Protein content of Tuber albidum pico (bianchetto truffle) fruit bodies [1-455 of 1366]

Fruit bodies of Tuber albidum pico, a little-studied whitish truffle species, were homogenized, lyophilized and measured by data-independent LC-MS/MS. No protein database for this species was used. Proteins were recognised through peptides shared with three sequenced Tuber species and carry their identifiers.

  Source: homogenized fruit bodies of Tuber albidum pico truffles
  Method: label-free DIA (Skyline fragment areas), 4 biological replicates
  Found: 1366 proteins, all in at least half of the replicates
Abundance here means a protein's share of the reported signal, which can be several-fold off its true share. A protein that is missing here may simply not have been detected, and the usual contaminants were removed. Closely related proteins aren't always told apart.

rank	symbol	description	abundance (ppm)
1	GSTUM_00010075001	(Perigord truffle) hypothetical protein	32000
2	GSTUAT00003219001	Linoleate 8R-lipoxygenase	30000
3	GSTUM_00003168001	Superoxide dismutase [Cu-Zn]	30000
4	GSTUM_00010358001	(Perigord truffle) hypothetical protein	30000
5	GSTUAT00003051001	alpha-glucosidase	29000
6	GSTUAT00005385001	Uncharacterized protein	26000
7	GSTUAT00004306001	Phosphatidylserine decarboxylase	19000
8	GSTUM_00003974001	(Perigord truffle) hypothetical protein	15000
9	C7212DRAFT_358629	Catalase	14000
10	C7212DRAFT_339907	Heme peroxidase	11000
11	GSTUAT00002327001	Peptidase S8/S53 domain-containing protein	11000
12	GSTUAT00006349001	Enoyl reductase (ER) domain-containing protein	9600
13	GSTUAT00004616001	ATP synthase subunit beta	9500
14	GSTUAT00000355001	Catalase	8800
15	GSTUAT00003179001	Glyceraldehyde-3-phosphate dehydrogenase	8300
16	GSTUAT00004671001	Heat shock 70 kDa protein	8100
17	C7212DRAFT_300217	Uncharacterized protein	8100
18	GSTUAT00008872001	Uncharacterized protein	8000
19	GSTUAT00002892001	Glutamate pyruvate transaminase	7900
20	GSTUAT00004760001	6-phosphogluconate dehydrogenase, decarboxylating	6800
21	GSTUAT00006763001	5-methyltetrahydropteroyltriglutamate--homocysteine S-methyltransferase	6700
22	GSTUAT00008566001	S-adenosylmethionine synthase	6400
23	GSTUM_00001751001	(Perigord truffle) hypothetical protein	6300
24	GSTUAT00008671001	ATP synthase subunit alpha	6100
25	GSTUM_00006891001	(Perigord truffle) hypothetical protein	5600
26	GSTUAT00006845001	fumarate reductase (NADH)	5500
27	GSTUAT00002024001	Cupin type-1 domain-containing protein	5400
28	GSTUAT00001975001	Adenosylhomocysteinase	5300
29	GSTUM_00010746001	(Perigord truffle) hypothetical protein	5300
30	GSTUAT00005748001	Flavodoxin-like domain-containing protein	5200
31	GSTUAT00005350001	Nucleoside diphosphate kinase	5100
32	GSTUAT00005619001	Malate dehydrogenase	5000
33	GSTUAT00000310001	Band 7 domain-containing protein	5000
34	GSTUM_00001731001	Malate dehydrogenase	4800
35	GSTUAT00001243001	Glutamate dehydrogenase	4700
36	C7212DRAFT_358247	Transketolase	4500
37	GSTUAT00003443001	Tubulin beta chain	4200
38	GSTUM_00004141001	(Perigord truffle) hypothetical protein	4200
39	GSTUM_00005271001	pyridoxal 5'-phosphate synthase (glutamine hydrolyzing)	4100
40	GSTUAT00006308001	Endoplasmic reticulum chaperone BiP	4000
41	GSTUM_00006762001	Protein disulfide-isomerase	4000
42	GSTUAT00001715001	Calmodulin	3900
43	GSTUAT00008094001	Peptidase M28 domain-containing protein	3900
44	GSTUAT00001335001	UTP--glucose-1-phosphate uridylyltransferase	3800
45	GSTUAT00004621001	O-acetylhomoserine aminocarboxypropyltransferase	3800
46	GSTUAT00008401001	Transketolase	3700
47	C7212DRAFT_328608	Catalase	3700
48	GSTUAT00005772001	Inositol-1-monophosphatase	3700
49	GSTUAT00005755001	Dipeptidyl-peptidase V	3600
50	GSTUAT00008397001	Prohibitin	3500
51	GSTUAT00005837001	alpha-mannosidase	3500
52	GSTUAT00004813001	non-chaperonin molecular chaperone ATPase	3500
53	GSTUAT00005931001	Heat shock protein 60	3400
54	C7212DRAFT_353597	Cytochrome P450	3200
55	GSTUAT00004754001	ADP/ATP translocase	3100
56	C7212DRAFT_340312	Dipeptidyl-peptidase V	3100
57	GSTUAT00004717001	Malate dehydrogenase	3000
58	C7212DRAFT_334662	Nucleoside diphosphate kinase	2900
59	GSTUAT00005284001	Small ribosomal subunit protein uS7 domain-containing protein	2900
60	GSTUAT00005913001	Tubulin alpha chain	2900
61	GSTUAT00001931001	Mannitol-1-phosphate 5-dehydrogenase	2900
62	GSTUM_00008820001	fumarate reductase (NADH)	2800
63	GSTUAT00006260001	Pyruvate decarboxylase	2800
64	GSTUM_00012114001	(Perigord truffle) hypothetical protein	2800
65	GSTUAT00007536001	Transaldolase	2800
66	GSTUAT00006249001	Piwi domain-containing protein	2800
67	GSTUAT00003875001	14-3-3 domain-containing protein	2700
68	GSTUAT00000229001	Histone H4	2700
69	GSTUAT00001868001	Piwi domain-containing protein	2700
70	C7212DRAFT_307496	RRM domain-containing protein	2700
71	MET3	Sulfate adenylyltransferase	2600
72	C7212DRAFT_366260	Carbohydrate Esterase Family 4 protein	2600
73	GSTUAT00003978001	Actin	2600
74	GSTUAT00001228001	Receptor L-domain domain-containing protein	2600
75	GSTUAT00006784001	Alpha-1,4 glucan phosphorylase	2600
76	C7212DRAFT_358589	alpha-glucosidase	2400
77	GSTUM_00001435001	Triosephosphate isomerase	2400
78	GSTUAT00001467001	Cell division control protein 48	2400
79	GSTUAT00006671001	aspartyl aminopeptidase	2400
80	C7212DRAFT_172472	tyrosinase	2300
81	GSTUAT00005235001	40S ribosomal protein S18	2300
82	GSTUAT00005924001	Plasma membrane ATPase	2300
83	GSTUAT00005116001	Enolase	2300
84	GSTUAT00006411001	Elongation factor 2	2300
85	GSTUM_00004570001	(Perigord truffle) hypothetical protein	2200
86	GSTUAT00006699001	NodB homology domain-containing protein	2200
87	GSTUM_00009589001	(Perigord truffle) hypothetical protein	2200
88	GSTUAT00007653001	Ketoreductase domain-containing protein	2200
89	GSTUAT00007608001	Peptidase A1 domain-containing protein	2200
90	GSTUM_00005228001	(Perigord truffle) hypothetical protein	2100
91	GSTUAT00007406001	40S ribosomal protein S3	2100
92	GSTUAT00002869001	Probable beta-glucosidase E	2100
93	GSTUAT00004740001	ATP citrate synthase	2100
94	GSTUAT00007217001	Argininosuccinate synthase	2000
95	GSTUM_00004607001	(Perigord truffle) hypothetical protein	2000
96	GSTUM_00001781001	(Perigord truffle) hypothetical protein	2000
97	GSTUM_00008333001	alpha-glucosidase	2000
98	GSTUAT00007617001	1,4-alpha-glucan-branching enzyme	2000
99	C7212DRAFT_314659	GroES-like protein	2000
100	GSTUAT00008600001	acetyl-CoA C-acetyltransferase	1900
101	C7212DRAFT_307997	Iron-sulfur cluster biogenesis chaperone, mitochondrial	1900
102	GSTUAT00002661001	Glycogen debranching enzyme	1900
103	C7212DRAFT_362954	CFEM domain-containing protein	1900
104	GSTUAT00004103001	Fructose-1,6-bisphosphatase	1900
105	C7212DRAFT_160122	assimilatory sulfite reductase (NADPH)	1800
106	GSTUAT00005766001	Carbamoyl phosphate synthase arginine-specific large chain, mitochondrial	1800
107	GSTUM_00004253001	(Perigord truffle) hypothetical protein	1800
108	C7212DRAFT_366567	Chaperonin GroL	1700
109	GSTUM_00001164001	Peptide hydrolase	1700
110	C7212DRAFT_299786	Glycosyltransferase Family 4 protein	1700
111	GSTUM_00009337001	(Perigord truffle) hypothetical protein	1700
112	GSTUM_00003447001	acetyl-CoA C-acetyltransferase	1700
113	GSTUAT00008363001	Alkaline phosphatase	1700
114	C7212DRAFT_312258	5-methyltetrahydropteroyltriglutamate--homocysteine S-methyltransferase	1600
115	C7212DRAFT_326638	Asp-domain-containing protein	1600
116	GSTUM_00000035001	Transaldolase	1600
117	GSTUAT00003966001	tyrosinase	1600
118	GSTUM_00005323001	5-methyltetrahydropteroyltriglutamate--homocysteine S-methyltransferase	1600
119	GSTUAT00001812001	inositol-3-phosphate synthase	1600
120	C7212DRAFT_323947	GMC oxidoreductase	1600
121	GSTUAT00006265001	Serine hydroxymethyltransferase	1600
122	GSTUM_00008562001	tyrosinase	1600
123	GSTUAT00002774001	thioredoxin-dependent peroxiredoxin	1600
124	GSTUM_00002324001	(Perigord truffle) hypothetical protein	1500
125	GSTUM_00002320001	(Perigord truffle) hypothetical protein	1500
126	GSTUM_00010279001	(Perigord truffle) hypothetical protein	1500
127	C7212DRAFT_306829	Phosphoenolpyruvate carboxykinase (ATP)	1500
128	GSTUAT00008857001	Aminopeptidase	1500
129	GSTUAT00005023001	Mitochondrial genome maintenance protein MGM101	1500
130	GSTUM_00009341001	(Perigord truffle) hypothetical protein	1500
131	GSTUAT00007513001	Metallo-beta-lactamase domain-containing protein	1500
132	GSTUAT00008544001	Septin-type G domain-containing protein	1500
133	GSTUM_00008561001	(Perigord truffle) hypothetical protein	1500
134	GSTUAT00007238001	Cytochrome b5 heme-binding domain-containing protein	1400
135	GSTUAT00008852001	Peroxidase	1400
136	GSTUAT00000042001	Sulfite reductase [NADPH] subunit beta	1400
137	GSTUAT00006439001	Aspartate aminotransferase	1400
138	GSTUM_00009340001	Cofilin	1400
139	GSTUAT00001672001	Phosphoacetylglucosamine mutase	1400
140	GSTUAT00001096001	Phosphoglucomutase	1400
141	C7212DRAFT_357680	Phosphoribosylaminoimidazole-succinocarboxamide synthase	1400
142	GSTUAT00002143001	14-3-3 domain-containing protein	1400
143	GSTUM_00002784001	(Perigord truffle) hypothetical protein	1300
144	GSTUM_00011415001	Adenosylhomocysteinase	1300
145	GSTUM_00008763001	ATP-dependent RNA helicase eIF4A	1300
146	GSTUM_00006474001	(Perigord truffle) hypothetical protein	1300
147	GSTUM_00003177001	(Perigord truffle) hypothetical protein	1300
148	C7212DRAFT_365012	Hyaluronan/mRNA-binding protein domain-containing protein	1300
149	GSTUM_00004330001	Aldehyde dehydrogenase	1300
150	GSTUAT00002616001	Citrate synthase	1200
151	GSTUAT00004959001	Diphosphomevalonate decarboxylase	1200
152	GSTUAT00007412001	Small ribosomal subunit protein uS11	1200
153	GSTUM_00011349001	(Perigord truffle) hypothetical protein	1200
154	GSTUM_00005252001	Diphosphomevalonate decarboxylase	1200
155	GSTUAT00001148001	GTP-binding protein rhoA	1200
156	GSTUM_00010963001	(Perigord truffle) hypothetical protein	1200
157	GSTUM_00006053001	Nuclear movement protein nudC	1200
158	GSTUAT00001960001	Obg-like ATPase 1	1200
159	C7212DRAFT_304044	V-type proton ATPase subunit G	1200
160	GSTUAT00001413001	Vacuolar proton pump subunit B	1200
161	GSTUAT00003190001	Multifunctional fusion protein	1100
162	C7212DRAFT_278867	Glucooligosaccharide oxidase	1100
163	GSTUM_00005187001	Mitochondrial import inner membrane translocase subunit	1100
164	C7212DRAFT_342621	Thioredoxin-domain-containing protein	1100
165	GSTUM_00008554001	Amine oxidase	1100
166	C7212DRAFT_286104	Peptide-methionine (R)-S-oxide reductase	1100
167	C7212DRAFT_299277	Malate dehydrogenase	1100
168	C7212DRAFT_313919	HAD-like protein	1100
169	GSTUAT00001054001	Peptidase M20 dimerisation domain-containing protein	1100
170	GSTUAT00000014001	Uncharacterized protein	1100
171	GSTUM_00001013001	Glutamine synthetase	1000
172	GSTUAT00004656001	Histone H2B	1000
173	GSTUM_00005405001	inositol-3-phosphate synthase	1000
174	GSTUAT00002062001	N-acetyltransferase domain-containing protein	1000
175	C7212DRAFT_299570	alcohol dehydrogenase	1000
176	GSTUAT00004021001	Calponin-homology (CH) domain-containing protein	1000
177	GSTUAT00002054001	2-methylcitrate dehydratase	1000
178	GSTUAT00008556001	DUF7707 domain-containing protein	1000
179	GSTUAT00007657001	Thioredoxin domain-containing protein	990
180	GSTUAT00003447001	tyrosinase	990
181	GSTUAT00007740001	Ubiquitin-like domain-containing protein	980
182	GSTUM_00008228001	(Perigord truffle) hypothetical protein	980
183	GSTUAT00001537001	Aldehyde dehydrogenase	970
184	GSTUAT00005117001	Pyruvate carboxylase	970
185	GSTUAT00001569001	Ubiquitin-activating enzyme E1 1	960
186	GSTUM_00001952001	(Perigord truffle) hypothetical protein	960
187	GSTUAT00005709001	ATP-dependent RNA helicase FAL1	960
188	GSTUAT00003160001	FMN hydroxy acid dehydrogenase domain-containing protein	960
189	GSTUAT00003042001	Peptide hydrolase	960
190	GSTUAT00006869001	RNA helicase	950
191	GSTUAT00001712001	T6SS Phospholipase effector Tle1-like catalytic domain-containing protein	950
192	C7212DRAFT_283414	Peptide hydrolase	940
193	C7212DRAFT_196855	Dipeptidase	920
194	GSTUAT00005454001	Glutamine synthetase	920
195	GSTUAT00004038001	SHSP domain-containing protein	910
196	GSTUM_00004558001	(Perigord truffle) hypothetical protein	910
197	C7212DRAFT_356624	Zn-dependent exopeptidase	900
198	GSTUAT00007913001	Prohibitin	900
199	C7212DRAFT_319086	homocitrate synthase	900
200	GSTUAT00005175001	Amino acid permease/ SLC12A domain-containing protein	900
201	GSTUM_00011422001	(Perigord truffle) hypothetical protein	890
202	GSTUAT00004102001	Superoxide dismutase	890
203	GSTUAT00007550001	Cytochrome b5 heme-binding domain-containing protein	890
204	GSTUAT00001423001	CCT-beta	890
205	GSTUAT00006823001	10 kDa heat shock protein, mitochondrial	890
206	C7212DRAFT_338994	Ubiquitin carboxyl-terminal hydrolase	880
207	GSTUM_00009058001	Enolase	880
208	C7212DRAFT_161415	Glutamate pyruvate transaminase	870
209	C7212DRAFT_321234	Adenosylhomocysteinase	870
210	GSTUM_00001433001	Phosphoglucomutase	850
211	GSTUM_00003300001	(Perigord truffle) hypothetical protein	840
212	GSTUAT00001568001	V-type proton ATPase catalytic subunit A	830
213	GSTUAT00004447001	Uncharacterized protein	830
214	GSTUM_00004210001	(Perigord truffle) hypothetical protein	830
215	C7212DRAFT_231598	Protein phosphatase 2C homolog 2	830
216	GSTUAT00005362001	NAD-specific glutamate dehydrogenase	830
217	GSTUAT00008057001	Inosine-5'-monophosphate dehydrogenase	820
218	GSTUAT00008909001	Clp R domain-containing protein	820
219	GSTUAT00002879001	Cellobiose dehydrogenase cytochrome domain-containing protein	820
220	C7212DRAFT_285172	Phosphoglucomutase	820
221	GSTUAT00000679001	Alpha-L-rhamnosidase six-hairpin glycosidase domain-containing protein	820
222	C7212DRAFT_307755	ATP synthase subunit 4	820
223	C7212DRAFT_313832	Probable quinone oxidoreductase	820
224	GSTUAT00006923001	Large ribosomal subunit protein uL18 C-terminal eukaryotes domain-containing protein	800
225	GSTUAT00005964001	26S proteasome regulatory subunit 6B homolog	800
226	GSTUAT00007467001	Cysteine synthase 1	800
227	GSTUM_00006321001	Pyruvate decarboxylase	790
228	GSTUAT00007329001	Agmatinase	790
229	GSTUAT00007794001	PCI domain-containing protein	790
230	GSTUAT00004127001	peptidylprolyl isomerase	790
231	GSTUM_00004053001	(Perigord truffle) hypothetical protein	780
232	GSTUM_00011095001	transketolase	780
233	GSTUAT00001058001	Uncharacterized protein	780
234	GSTUAT00000115001	Phosphoribosylaminoimidazole-succinocarboxamide synthase	770
235	GSTUM_00001682001	(Perigord truffle) hypothetical protein	770
236	GSTUM_00010534001	Cytidine deaminase	770
237	GSTUAT00003104001	Nicotinamide N-methyltransferase	770
238	GSTUAT00005995001	Alkaline phosphatase	770
239	GSTUAT00008315001	Cleavage and polyadenylation specificity factor subunit 5	770
240	GSTUAT00007156001	Formate dehydrogenase	770
241	GSTUAT00000862001	WSC domain-containing protein	760
242	GSTUAT00003220001	T6SS Phospholipase effector Tle1-like catalytic domain-containing protein	760
243	GSTUAT00004741001	ATP citrate synthase	760
244	GSTUAT00006025001	Endonuclease	760
245	GSTUAT00000114001	Proteasome subunit beta	760
246	C7212DRAFT_348666	Uncharacterized protein	760
247	C7212DRAFT_281059	Ppx-GppA-domain-containing protein	760
248	GSTUAT00009097001	Protein phosphatase PP2A regulatory subunit B	750
249	GSTUM_00009719001	aspartyl aminopeptidase	750
250	GSTUM_00007342001	(Perigord truffle) hypothetical protein	750
251	C7212DRAFT_180040	Peptide hydrolase	740
252	GSTUAT00003106001	Phosphatase PP2A regulatory subunit A/Splicing factor 3B subunit 1-like HEAT repeat domain-containing protein	740
253	GSTUM_00002338001	acetate--CoA ligase	740
254	GSTUAT00000262001	GST N-terminal domain-containing protein	740
255	GSTUAT00006405001	Peroxisomal hydratase-dehydrogenase-epimerase	730
256	GSTUAT00008701001	Phytase-like domain-containing protein	730
257	GSTUM_00008248001	thioredoxin-dependent peroxiredoxin	720
258	GSTUAT00001639001	40S ribosomal protein S4	710
259	C7212DRAFT_273389	Subtilisin-like protein	700
260	GSTUM_00009859001	Ornithine aminotransferase	700
261	GSTUAT00003889001	Glucose-methanol-choline oxidoreductase N-terminal domain-containing protein	690
262	GSTUAT00003180001	Uncharacterized protein	680
263	GSTUAT00002246001	MGS-like domain-containing protein	680
264	GSTUAT00004948001	Probable Xaa-Pro aminopeptidase P	680
265	GSTUAT00001575001	FAD/NAD(P)-binding domain-containing protein	680
266	GSTUM_00010410001	Proteasome subunit alpha type	680
267	GSTUAT00004109001	2-oxoglutarate dehydrogenase, mitochondrial	670
268	C7212DRAFT_367036	Cytochrome b5	670
269	GSTUM_00001775001	(Perigord truffle) hypothetical protein	670
270	GSTUAT00003969001	GTP cyclohydrolase N-terminal domain-containing protein	670
271	GSTUAT00004610001	GTP-binding protein ypt1	670
272	GSTUAT00001103001	Fructose-bisphosphate aldolase	670
273	C7212DRAFT_308349	Heat shock protein 70	660
274	GSTUAT00004406001	40S ribosomal protein S17	660
275	GSTUM_00009734001	(Perigord truffle) hypothetical protein	650
276	GSTUM_00012085001	Small COPII coat GTPase SAR1	650
277	GSTUAT00006170001	VWFA domain-containing protein	650
278	GSTUAT00001990001	Eukaryotic translation initiation factor 3 subunit M	640
279	C7212DRAFT_311367	Malate dehydrogenase	640
280	C7212DRAFT_296866	WSC-domain-containing protein	640
281	C7212DRAFT_314392	T6SS Phospholipase effector Tle1-like catalytic domain-containing protein	630
282	GSTUAT00008715001	glutamine--fructose-6-phosphate transaminase (isomerizing)	630
283	GSTUM_00005180001	Malate dehydrogenase	630
284	GSTUAT00001562001	Rho GDP-dissociation inhibitor	630
285	GSTUAT00007809001	Aconitate hydratase, mitochondrial	630
286	GSTUM_00001620001	(Perigord truffle) hypothetical protein	620
287	GSTUAT00005853001	UV excision repair protein RAD23	620
288	GSTUM_00008696001	Glucose-6-phosphate 1-dehydrogenase	620
289	GSTUAT00004609001	Aminopeptidase	620
290	GSTUAT00002224001	2,3-bisphosphoglycerate-independent phosphoglycerate mutase	620
291	C7212DRAFT_292246	Protein disulfide-isomerase	610
292	GSTUAT00000644001	SPX domain-containing protein	610
293	GSTUAT00007735001	T-complex protein 1 subunit gamma	610
294	C7212DRAFT_358742	Pyrroline-5-carboxylate reductase	610
295	GSTUAT00008844001	Proteasome subunit alpha type	600
296	GSTUAT00004377001	NADH-ubiquinone oxidoreductase 78 kDa subunit, mitochondrial	600
297	GSTUAT00000067001	26S proteasome regulatory subunit RPN1	600
298	GSTUAT00003869001	proline--tRNA ligase	590
299	GSTUAT00001758001	Small ribosomal subunit protein uS5	590
300	RPS0	Small ribosomal subunit protein uS2	590
301	C7212DRAFT_330597	Transaldolase	590
302	GSTUAT00004273001	Cobalamin-independent methionine synthase MetE C-terminal/archaeal domain-containing protein	590
303	GSTUAT00003859001	26S proteasome regulatory subunit 7 homolog	590
304	C7212DRAFT_361902	AAA ATPase	580
305	GSTUAT00004339001	ACT domain-containing protein	580
306	GSTUAT00007753001	40S ribosomal protein S28	580
307	RPS1	Small ribosomal subunit protein eS1	580
308	GSTUAT00003177001	Dihydrolipoamide acetyltransferase component of pyruvate dehydrogenase complex	580
309	GSTUAT00001429001	Tropomyosin	570
310	C7212DRAFT_314029	FAD/NAD(P)-binding domain-containing protein	570
311	GSTUM_00006890001	(Perigord truffle) hypothetical protein	570
312	GSTUAT00008771001	Vacuolar transporter chaperone complex subunit 4	570
313	GSTUM_00009757001	(Perigord truffle) hypothetical protein	560
314	GSTUAT00000494001	Succinate dehydrogenase [ubiquinone] iron-sulfur subunit, mitochondrial	560
315	GSTUAT00008892001	RRM domain-containing protein	560
316	GSTUM_00011835001	Ketol-acid reductoisomerase, mitochondrial	560
317	C7212DRAFT_332332	Uncharacterized protein	560
318	GSTUAT00007033001	Uncharacterized protein	560
319	C7212DRAFT_326909	Carbohydrate-Binding Module Family 48 protein	560
320	GSTUAT00007681001	UDP-N-acetylglucosamine diphosphorylase	550
321	GSTUM_00009915001	40S ribosomal protein S8	550
322	GSTUAT00002539001	acetyl-CoA C-acyltransferase	550
323	GSTUM_00001197001	Non-histone chromosomal protein 6	550
324	C7212DRAFT_326570	ATP synthase subunit beta	550
325	GSTUAT00004379001	Cytochrome c oxidase polypeptide V	540
326	C7212DRAFT_360483	Uncharacterized protein	540
327	GSTUAT00008723001	homocitrate synthase	530
328	GSTUAT00008099001	UBX domain-containing protein	530
329	GSTUAT00004269001	Hydantoinase B/oxoprolinase domain-containing protein	530
330	GSTUAT00001331001	STI1 domain-containing protein	530
331	GSTUAT00001567001	Ras-like protein	530
332	GSTUAT00001172001	Glutathione reductase	530
333	GSTUM_00004203001	Cholesterol oxidase	530
334	GSTUAT00004624001	Uncharacterized protein	530
335	C7212DRAFT_283869	FMN-dependent alpha-hydroxy acid dehydrogenase	530
336	GSTUAT00003671001	Serine/threonine-protein phosphatase	520
337	GSTUAT00003703001	Protein disulfide-isomerase	520
338	GSTUM_00008743001	(Perigord truffle) hypothetical protein	520
339	GSTUAT00003079001	26S proteasome regulatory subunit RPN2	520
340	GSTUM_00003252001	Phosphoglycerate kinase	510
341	GSTUAT00000855001	Malic enzyme	510
342	GSTUAT00008637001	Ribosomal protein L30 ferredoxin-like fold domain-containing protein	510
343	GSTUM_00000227001	Peptide hydrolase	510
344	GSTUM_00011192001	(Perigord truffle) hypothetical protein	510
345	GSTUAT00002672001	Isocitrate dehydrogenase [NAD] subunit 1, mitochondrial	510
346	GSTUAT00005248001	ATP synthase subunit d, mitochondrial	510
347	C7212DRAFT_283782	Cytochrome c oxidase subunit	500
348	C7212DRAFT_365474	Uncharacterized protein	500
349	GSTUAT00007801001	Dihydrolipoyl dehydrogenase	500
350	C7212DRAFT_358712	Aminopeptidase	500
351	GSTUM_00006475001	(Perigord truffle) hypothetical protein	500
352	GSTUAT00007510001	PUL domain-containing protein	500
353	GSTUAT00001621001	Serine/threonine-protein phosphatase	490
354	GSTUAT00002154001	Rho-GAP domain-containing protein	490
355	GSTUM_00006862001	alcohol dehydrogenase	490
356	GSTUAT00006298001	Septin-type G domain-containing protein	490
357	GSTUM_00005527001	Ubiquitin carboxyl-terminal hydrolase	490
358	GSTUAT00003067001	K Homology domain-containing protein	490
359	GSTUAT00000921001	BTB domain-containing protein	490
360	GSTUAT00008565001	PABS domain-containing protein	480
361	GSTUAT00006484001	Malate synthase	480
362	C7212DRAFT_231922	Piwi-domain-containing protein	480
363	C7212DRAFT_359356	RRM domain-containing protein	480
364	GSTUAT00002838001	Small ribosomal subunit protein uS15 N-terminal domain-containing protein	480
365	GSTUM_00002465001	Aminopeptidase	470
366	GSTUAT00001441001	TATA-binding protein interacting (TIP20) domain-containing protein	470
367	C7212DRAFT_280301	Phosphoacetylglucosamine mutase	470
368	GSTUAT00003522001	Polyadenylate-binding protein	470
369	GSTUM_00004119001	Glycogen debranching enzyme	470
370	C7212DRAFT_231913	Serine hydroxymethyltransferase	470
371	GSTUM_00009912001	Aminopeptidase	470
372	C7212DRAFT_198253	Glutathione reductase	460
373	GSTUM_00010508001	(Perigord truffle) hypothetical protein	460
374	GSTUAT00005296001	Importin-95	460
375	GSTUAT00003858001	Succinate dehydrogenase [ubiquinone] flavoprotein subunit, mitochondrial	460
376	GSTUM_00005193001	Adenosine kinase	460
377	GSTUAT00004327001	AAA+ ATPase domain-containing protein	450
378	C7212DRAFT_161111	beta-glucosidase	450
379	GSTUAT00005705001	calcium/calmodulin-dependent protein kinase	450
380	GSTUAT00007835001	Glucose-6-phosphate isomerase	450
381	C7212DRAFT_341515	GPI-anchored cell wall organization protein Ecm33	450
382	ALA1	Alanine--tRNA ligase	450
383	GSTUM_00004090001	Glutathione S-transferase omega-like 2	450
384	GSTUAT00006741001	FAD-binding PCMH-type domain-containing protein	450
385	GSTUM_00001597001	(Perigord truffle) hypothetical protein	450
386	GSTUM_00004770001	Pentafunctional AROM polypeptide	440
387	GSTUAT00005062001	Isocitrate dehydrogenase [NAD] subunit 2, mitochondrial	440
388	GSTUAT00002229001	Succinate--CoA ligase [ADP-forming] subunit alpha, mitochondrial	440
389	GSTUAT00001947001	Het-C-domain-containing protein	440
390	GSTUAT00000619001	cAMP-dependent protein kinase regulatory subunit	440
391	GSTUAT00006927001	Cytochrome P450	440
392	GSTUM_00005638001	phosphogluconate dehydrogenase (NADP(+)-dependent, decarboxylating)	440
393	GSTUAT00003246001	Phosphotransferase	440
394	GSTUM_00007051001	(Perigord truffle) hypothetical protein	440
395	GSTUAT00002750001	RNA helicase	430
396	C7212DRAFT_326023	DUF1960-domain-containing protein	430
397	C7212DRAFT_159822	mRNA stability protein	430
398	GSTUAT00000102001	Large ribosomal subunit protein uL4 C-terminal domain-containing protein	430
399	C7212DRAFT_230446	1,3-beta-glucanosyltransferase	430
400	GSTUM_00003467001	Argininosuccinate synthase	430
401	GSTUAT00006089001	Small ribosomal subunit protein uS17 N-terminal domain-containing protein	420
402	GSTUM_00007516001	(Perigord truffle) hypothetical protein	420
403	GSTUAT00001483001	RRM domain-containing protein	420
404	GSTUAT00001407001	Branched-chain-amino-acid aminotransferase	420
405	C7212DRAFT_305823	NAD(P)-binding protein	420
406	C7212DRAFT_274938	NHL repeat-containing protein	420
407	GSTUAT00009058001	T-complex protein 1 subunit epsilon	420
408	GSTUAT00001329001	Tricalbin	420
409	GSTUM_00001755001	(Perigord truffle) hypothetical protein	410
410	GSTUAT00005692001	methylmalonate-semialdehyde dehydrogenase (CoA acylating)	410
411	C7212DRAFT_346241	Enterotoxin	410
412	C7212DRAFT_233155	Sulfite reductase [NADPH] subunit beta	410
413	GSTUAT00002761001	26S proteasome regulatory subunit 6B homolog	410
414	GSTUAT00008063001	Serine/threonine-protein phosphatase	410
415	GSTUM_00007084001	beta-glucosidase	400
416	GSTUAT00007061001	glycine--tRNA ligase	400
417	GSTUM_00011894001	(Perigord truffle) hypothetical protein	400
418	GSTUM_00010131001	Glycylpeptide N-tetradecanoyltransferase	400
419	C7212DRAFT_300863	Amine oxidase	400
420	GSTUM_00008657001	Peptidyl-prolyl cis-trans isomerase	400
421	GSTUM_00010437001	(Perigord truffle) hypothetical protein	400
422	GSTUM_00002935001	(Perigord truffle) hypothetical protein	400
423	GSTUAT00001605001	Importin N-terminal domain-containing protein	400
424	GSTUAT00003228001	Beta-hexosaminidase	400
425	GSTUM_00006536001	Alpha-mannosidase	400
426	GSTUAT00005348001	DHHA2 domain-containing protein	400
427	GSTUAT00002700001	NmrA-like domain-containing protein	400
428	GSTUAT00000758001	Ubiquitin-like domain-containing protein	400
429	GSTUAT00005881001	Probable guanine deaminase	400
430	GSTUAT00002399001	Delta-aminolevulinic acid dehydratase	390
431	GSTUAT00001113001	Mago nashi protein	390
432	GSTUM_00001753001	Acetyltransferase component of pyruvate dehydrogenase complex	390
433	GSTUAT00000290001	Peptide hydrolase	390
434	GSTUAT00005266001	26S proteasome regulatory subunit 4 homolog	390
435	GSTUAT00008644001	Phosphoglycerate kinase	390
436	GSTUAT00000521001	Peptidase M20 dimerisation domain-containing protein	390
437	GSTUAT00007600001	PH domain-containing protein	390
438	GSTUAT00002063001	Citrate synthase	390
439	GSTUM_00009010001	(Perigord truffle) hypothetical protein	380
440	C7212DRAFT_285920	Cysteine synthase 1	380
441	C7212DRAFT_310094	NAD(P)-binding protein	380
442	GSTUM_00010016001	Sulfite reductase [NADPH] subunit beta	380
443	GSTUM_00010048001	(Perigord truffle) hypothetical protein	380
444	GSTUM_00000661001	2-oxoglutarate dehydrogenase, mitochondrial	380
445	C7212DRAFT_344456	Phosphoglycerate kinase	380
446	GSTUAT00003937001	Proteasome alpha-type subunits domain-containing protein	370
447	GSTUAT00007377001	Histidine--tRNA ligase, mitochondrial	370
448	GSTUAT00008437001	Histone-binding protein RBBP4-like N-terminal domain-containing protein	370
449	C7212DRAFT_330914	GST N-terminal domain-containing protein	370
450	C7212DRAFT_202324	aspartyl aminopeptidase	370
451	GSTUAT00005237001	Carboxypeptidase	370
452	GSTUAT00005427001	C-1-tetrahydrofolate synthase, cytoplasmic	370
453	GSTUM_00004155001	(Perigord truffle) hypothetical protein	370
454	GSTUM_00006429001	(Perigord truffle) hypothetical protein	370
455	GSTUAT00001614001	Uncharacterized protein	370

Antioxidant enzymes are prominent, including Cu-Zn superoxide dismutase, several catalases and a heme peroxidase. Inositol-1-monophosphatase, an enzyme of myo-inositol synthesis, also appears among the top fifty. Because no protein database for this species was used, divergent proteins are likely under-represented.